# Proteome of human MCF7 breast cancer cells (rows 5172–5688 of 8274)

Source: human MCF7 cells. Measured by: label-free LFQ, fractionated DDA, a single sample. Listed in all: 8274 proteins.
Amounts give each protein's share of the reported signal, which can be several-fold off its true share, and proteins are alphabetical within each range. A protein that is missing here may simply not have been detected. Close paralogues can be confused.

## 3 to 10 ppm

A0A140VJM6 Ketohexokinase
ACAD11
ADCK1
ADCK5
AFF4
AGFG2
AGPAT3
ALG10/ALG10B
ALG8
ALG9
ALKBH2
ALKBH4
ANKRD54
APPL2
APTX
ARB2A
ARHGAP39
ARHGEF17
ARID4B
ARRB2
ARSD
ASAP1
ATG13
ATP6V0A4
ATRIP
ATXN7
AUH
B3GLCT
B4DGR9 Creatine kinase U-type, mitochondrial
B4E2P4 cDNA FLJ58474, highly similar to Xaa-Pro aminopeptidase 1
B8XCX8 EPC1/ASXL2b fusion protein
BBLN
BBX
BCL2L12
BLOC1S4
BORCS7
BRMS1L
BRPF1
BRWD1
BSDC1
C11orf54
C1orf122
C1orf198
C1orf226
C1orf50
C2CD2L
C2orf76
C5orf24
C6orf120
C6orf89
CAAP1
CAB39L
CABIN1
CACUL1
CADM1
CALCOCO2
CAMK1
CAPN15
CARMIL2
CASC3
CBX6
CC2D1B
CCND3
CDCA3
CDK5RAP1
CDKN1A
CDT1
CEACAM6
CEBPB
CENPH
CENPS
CENPX
CEP250
CEP85
CERCAM
CGREF1
CHCHD1
CHD7
CHKA
CHM
CHPF2
CIR1
CKAP2
CLASRP
CLEC16A
CLN6
CLP1
CNOT4
CNOT8
CNTNAP5
COMMD3
CRBN
CRTC2
CTDSP1
CTNNBIP1
CUEDC2
CUTC
CYFIP2
CYTH2
DAPK3
DCD
DEGS1
DENND2D
DGCR8
DHX32
DIPK2A
DIS3L
DNAJB14
DNAJC15
DOCK1
DOCK10
DOCK9
DOLPP1
DPH2
DPH7
DROSHA
DSN1
DTD2
EAPP
EDEM2
EGFL7
EGFR
EHD3
EI24
EIF2AK3
ELF2
ELP4
ENOSF1
EPHA1
ERCC6
ERRFI1
ESPL1
ESS2
EVI5
EVI5L
EXT2
F8A1
FAIM
FAM107B
FAM111B
FAM241B
FAM83D
FARP1
FARP2
FASTKD1
FBXL15
FHIP2B
FHIT
FHL3
FMNL2
FN1
FOS
FRY
FTSJ1
G6PC3
GALNT1
GAS8
GATD1
GBP1
GDAP1
GEMIN7
GEMIN8
GIT2
GK/GK3
GLCE
GLT8D1
GMEB2
GNB2L1
GPATCH11
GPRC5C
GTF2A2
GTF2H3
GTF2H4
GTF2IRD1
GTSE1
HAUS3
HDAC3
HDAC8
HDHD2
HECTD4
HEL-176
HIRA
HMGCR
HMGN5
HOMEZ
HSD17B11
HSD3B7
HSH2D
ICE1
IFIT5
IFT122
IFT25
IFT74
IL6ST
IP6K1
IPO13
IRAK3
ITPKC
ITSN1
JADE2
KAT6A
KATNB1
KCT2
KCTD20
KDM2B
KHNYN
KIAA0319L
KIF20B
KIFAP3
KLHL11
KLHL36
KNSTRN
KTI12
L3HYPDH
LAMB2
LATS1
LDB1
LDHD
LENG8
LHPP
LIG4
LIN9
LMBRD2
LOXL2
LPCAT4
LRRC57
LRRC8D
MAF1
MAML1
MANBA
MAOA
MAPK8
MB21D2
MBD1
MBD4
MBLAC2
MCEE
MCUB
MEAF6
MED13
MED20
MED22
MED28
MED4
MED6
MED9
MELTF
MIB1
MIER1
MOCS3
MPC2
MRM1
MRPL21
MRPL34
MRPL35
MRTFA
MT-ND2
MT-ND4
MTFR2
MTMR1
MTMR6
MTSS2
MVB12A
MYBL2
MYC
MYORG
N4BP1
NCAM2
NCKIPSD
NCOA6
NCOA7
ND1
NDUFA11
NDUFAF6
NDUFC1
NEK9
NFAT5
NFKBIA
NFX1
NGRN
NOS1AP
NPC2
NQO2
NR2C2
NR2F6
NRP1
NSMCE1
NSMCE4A
NSRP1
NTAN1
NUDT16
NUF2
NUP42
NXT1
OMA1
OTUD5
OXCT1
PACS2
PAGR1
PAM
PAN3
PARL
PARP2
PBX2
PCLAF
PCNX3
PCYOX1L
PDE4D
PDE6D
Pe7Fe14
PEX13
PEX2
PGM2L1
PHRF1
PI4K2B
PICK1
PIGO
PIK3C3
PIK3CB
PIP4P1
PLA2G15
PLEKHF1
PLEKHM2
PLSCR1
PMF1
PMM1
PMS1
PNISR
POGLUT2
POLE2
POMT1
PPM1E
PPP1R16A
PPP1R37
PPP1R3D
PRKCA
PRKCZ
PROCR
PRSS23
PRSS8
PTDSS1
PTEN
PTK7
PTPRA
PTPRE
QSOX1
RAB32
RAB33B
RAB8B
RAD17
RAD54B
RAD54L2
RAMAC
RANBP17
RAP1GAP
RARS2
RASA4/RASA4B
RBCK1
RBIS
RBM15B
RBM45
RBM7
RBPMS
REL
RGPD5
RGS3
RHBDF2
RHOF
RHPN1
RMI2
RNF121
RNF14
RNF149
RNPC3
RSAD1
RTL8C/RTL8A/RTL8B
RUFY2
SAC3D1
SAMD4B
SAPCD2
SCAP
SCML2
SEC14L2
SEC22A
SENP1
SENP5
SEPTIN9
SERINC3
SFT2D3
SGF29
SHKBP1
SHROOM2
SIRT2
SIRT3
SIRT6
SLC12A7
SLC19A1
SLC25A29
SLC27A1
SLC2A10
SLC30A6
SLC30A7
SLC5A3
SLC6A6
SLC9A6
SMG7
SMIM12
SMPDL3A
SMYD2
SNX7
SOS1
SPICE1
SPINT1
SRCIN1
SSNA1
ST3GAL1
STARD7
STXBP6
SUPT7L
SYF2
SYTL4
SYTL5
TAF1/TAF1L
TAF1C
TAF2
TANK
TBC1D17
TBC1D2
TCIRG1
TEAD1
TEDC1
TFDP1
TFF3
TGFBRAP1
THAP12
THTPA
TICRR
TIMM22
TIPIN
TMC4
TMEM106B
TMEM134
TMEM160
TMEM167A
TMEM230
TMEM87B
TMEM9
TMX4
TNRC18
TOP3A
TOP3B
TOR2A
TPRN
TRAF6
TRAPPC10
TRAPPC11
TRAPPC6B
TRIAP1
TRIM11
TRIM41
TRIT1
TRMT61B
TSC22D2
TSEN15
TSR2
TTC39C
TUBAL3
TUFT1
TXNDC15
TYK2
UBE2B
UBN2
UCKL1
UHRF2
USP22
USP25
USP42
USP6NL
UXT
VEZF1
VEZT
VMA21
VTI1A
WDFY3
WDR54
WDR7
WDR81
WDR83
WDR89
WDR91
WNK2
WRAP53
WWC3
YIF1B
YPEL5
YRDC
ZBTB11
ZC3H8
ZCCHC9
ZDHHC13
ZER1
ZFP1
ZFP62
ZFTRAF1
ZFYVE21
ZMYND11
ZNF131
ZNF143
ZNF24
ZNF292
ZNF330
ZNF385A
ZNF609
ZNF644
ZNF668
ZNF766
ZWINT